Title: Proteins co-purified with GFP-tagged Hakai long isoform from Drosophila S2R+ cells

Hakai is a RING-type E3 ubiquitin ligase that has been found associated with the m6A methyltransferase machinery. This study found that its ligase activity is dispensable for that role: Hakai depletion reproducibly reduced no ubiquitination site in S2R+ cells, and Hakai instead stabilizes other subunits of the complex. Here the long, partly nuclear Hakai isoform was overexpressed in S2R+ cells as a Myc-GFP fusion and captured on GFP-binding beads. Lysates were treated with RNase A before capture, and the result was compared with captures from cells expressing Myc-GFP alone.

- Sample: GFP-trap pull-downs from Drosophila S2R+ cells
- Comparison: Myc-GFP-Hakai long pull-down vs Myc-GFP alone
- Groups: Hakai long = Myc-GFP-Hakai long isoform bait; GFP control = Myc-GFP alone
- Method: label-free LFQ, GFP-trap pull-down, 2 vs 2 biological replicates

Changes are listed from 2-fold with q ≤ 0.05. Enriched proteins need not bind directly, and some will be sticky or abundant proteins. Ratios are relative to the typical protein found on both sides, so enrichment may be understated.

Of 381 proteins compared, 49 were enriched.

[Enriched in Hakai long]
E3 ubiquitin-protein ligase Hakai (Hakai): 50-fold, 2/2 agree; Thioester-containing protein 4, isoform B (Tep4): 20-fold, 2/2 agree; Heat shock protein 68 (Hsp68): 19-fold, 2/2 agree; Protein argonaute-2 (AGO2): 16-fold, 2/2 agree; LD45860p (REG): 15-fold, 2/2 agree; Anillin (scra): 7.3-fold, 2/2 agree; Coatomer subunit alpha (alphaCOP): 6.7-fold, 2/2 agree; Eukaryotic translation initiation factor 3 subunit A (eIF3a): 6-fold, 2/2 agree; Ribonucleoside-diphosphate reductase large subunit (RnrL): 4.5-fold, 2/2 agree; Multifunctional protein r (r): 4.4-fold, 2/2 agree; Heat shock 70 kDa protein cognate 4 (Hsc70-4): 4-fold, 2/2 agree; NAD(+) hydrolase sarm1 (Sarm): 3.8-fold, 2/2 agree.
Cathepsin L1 (CtsL1): 3.1-fold, 2/2 agree; Nuclear pore complex protein Nup154 (Nup154): 3.1-fold, 2/2 agree; Heterogeneous nuclear ribonucleoprotein A1 (Hrb98DE): 2.6-fold, 2/2 agree; Nuclear pore complex protein Nup160 homolog (Nup160): 2.4-fold, 2/2 agree; Pyruvate dehydrogenase E1 component subunit beta, mitochondrial (Pdhb): 2.4-fold, 2/2 agree; Zipper, isoform C (zip): 2.4-fold, 2/2 agree; S-adenosylmethionine synthase (Sams): 2.3-fold, 2/2 agree; Anon1A4 (Df31): 2.3-fold, 2/2 agree; Cathepsin D (cathD): 2.1-fold, 2/2 agree; CG5787, isoform A (CG5787): 2.1-fold, 2/2 agree; DNA damage-binding protein 1 (pic): 2.1-fold, 2/2 agree.

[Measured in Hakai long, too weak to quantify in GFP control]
Protein virilizer (vir): 2/2 replicates; Pre-mRNA-splicing regulator female-lethal(2)D (fl(2)d): 2/2 replicates; Major heat shock 70 kDa protein Aa (Hsp70Aa/Hsp70Ab): 2/2 replicates; CG6459 protein (P32): 2/2 replicates; Actin-57B (Act57B/Act87E/Act88F/…): 2/2 replicates; LD07294p (Tap42): 2/2 replicates; CG9911, isoform C (CG9911): 2/2 replicates; Arginine methyltransferase 1 (Art1): 2/2 replicates; Serendipity locus protein delta (Sry-delta): 2/2 replicates; Ankyrin repeat and KH domain-containing protein mask (mask): 2/2 replicates.
Protein tudor (tud): 2/2 replicates; Lysine ketoglutarate reductase/saccharopine dehydrogenase, isoform A (LKR): 2/2 replicates; Glyceraldehyde-3-phosphate dehydrogenase 2 (Gapdh2): 2/2 replicates; Protein no-on-transient A (nonA): 2/2 replicates; ATP synthase subunit gamma, mitochondrial (ATPsyngamma): 2/2 replicates; CG8001, isoform B (CG8001): 2/2 replicates; DNA-binding protein modulo (mod): 2/2 replicates; AT02348p (UQCR-C2): 2/2 replicates; Fl(2)d-associated complex component (Flacc): 2/2 replicates; Actin-5C (Act5C): 2/2 replicates.
Laminin subunit alpha (LanA): 2/2 replicates; Ubiquitin carboxyl-terminal hydrolase puf (puf): 2/2 replicates; Large ribosomal subunit protein uL18 (RpL5): 2/2 replicates; Protein mahjong (mahj): 2/2 replicates; Cytochrome b-c1 complex subunit Rieske, mitochondrial (RFeSP): 2/2 replicates; serine--tRNA ligase (SerRS): 2/2 replicates.

The MACOM subunits Virilizer and Fl(2)d were detected only with the Hakai bait, which places Hakai in the m6A writer complex. Heat-shock chaperones (Hsp68, Hsp70) are strongly enriched, as is common for overexpressed baits. Argonaute-2 is also enriched.